Title: sbds, Ribosome maturation protein SBDS in Danio rerio

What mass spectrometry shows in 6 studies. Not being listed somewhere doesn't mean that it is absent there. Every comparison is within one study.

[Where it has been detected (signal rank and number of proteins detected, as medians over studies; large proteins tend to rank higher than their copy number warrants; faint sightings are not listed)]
endothelial cells; rank 260 of 2000 (1 study)
sperm; rank 1500 of 4700 (1 study)
liver; rank 2000 of 5200 (1 study)
ventricle; rank 2200 of 5000 (1 study)
PAC2 cells; rank 2600 of 6400 (1 study)
atrium; rank 2600 of 5300 (1 study)
larva; rank 3200 of 6000 (1 study)

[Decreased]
zebrafish PAC2 embryonic cell line cultured cells; day 28 (late stationary phase) vs day 4 (early exponential phase): 2.2× (n=3)
zebrafish PAC2 embryonic cell line cultured cells; day 18 (early stationary phase) vs day 7 (mid-exponential phase): 2.1× (n=3)